== G3NCE8 Cadherin 31, Gasterosteus aculeatus ==

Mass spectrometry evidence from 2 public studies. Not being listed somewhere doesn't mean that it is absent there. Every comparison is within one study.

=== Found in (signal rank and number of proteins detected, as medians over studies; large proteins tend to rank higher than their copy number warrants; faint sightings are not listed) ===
* body cavity fluid (Gasterosteus aculeatus with Schistocephalus solidus) | no. 82 of 180 (1 study)
* body cavity fluid | no. 100 of 150 (1 study)
* gill | no. 490 of 1200 (1 study)